## Sus scrofa FBLN1 (Fibulin-1)

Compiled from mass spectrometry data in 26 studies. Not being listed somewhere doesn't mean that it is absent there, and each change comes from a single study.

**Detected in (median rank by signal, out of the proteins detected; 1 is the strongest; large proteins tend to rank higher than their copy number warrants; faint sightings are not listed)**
cerebrospinal fluid [rank 64 of 740 (1 study)]
blood plasma [rank 110 of 1000 (1 study)]
lung [rank 350 of 4200 (2 studies, 270 to 430)]
artery [rank 280 of 2100 (1 study)]
blood serum [rank 140 of 320 (1 study)]
lung lower lobe [rank 450 of 3200 (1 study)]
lung upper lobe [rank 480 of 2900 (1 study)]
glomerulus [rank 490 of 1400 (1 study)]
lung [rank 730 of 2800 (2 studies, 460 to 1000)]
longissimus dorsi muscle [rank 1100 of 5100 (1 study)]
pituitary gland [rank 1400 of 6400 (1 study)]
liver [rank 1500 of 5600 (1 study)]
pancreas [rank 1600 of 6500 (2 studies, 1500 to 1700)]
endometrium [rank 1500 of 5100 (1 study)]
small intestine submucosa [rank 780 of 1300 (1 study)]
ileum [rank 1400 of 3300 (1 study)]
proximal colon [rank 1500 of 3500 (1 study)]
granulosa cells [rank 1800 of 4300 (1 study)]
stomach fundus [rank 1600 of 2400 (1 study)]
distal colon [rank 2000 of 3200 (1 study)]
kidney [rank 2100 of 3300 (1 study)]
stomach pylorus [rank 2100 of 3000 (1 study)]

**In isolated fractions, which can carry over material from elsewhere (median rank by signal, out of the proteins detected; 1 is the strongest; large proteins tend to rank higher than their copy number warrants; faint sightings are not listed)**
seminal plasma, extracellular vesicles [rank 120 of 1200 (1 study)]
blood plasma, depleted of abundant proteins [rank 130 of 1100 (1 study)]
stomach, decellularized extracellular matrix [rank 150 of 660 (1 study)]
artery, decellularized extracellular matrix [rank 290 of 2400 (1 study)]
small intestine, decellularized extracellular matrix [rank 210 of 730 (1 study)]
kidney, cytosol [rank 400 of 1600 (1 study)]

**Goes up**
backfat of Ningxiang barrow pigs | 360 days vs 60 days of age | 1.5-fold (n=3)
skeletal muscle (tibialis cranialis) of 3.5-month-old pigs | Duchenne muscular dystrophy model (DMD exon 52 deletion) vs wild type | 2.2-fold (n=3)

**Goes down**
longissimus dorsi muscle of large-body Lijiang pigs | 6 months vs 0 months old, large-body Lijiang pigs | 1.9-fold (n=3)
longissimus dorsi muscle of small-body Lijiang pigs | 6 months vs 0 months old, small-body Lijiang pigs | 2-fold (n=3)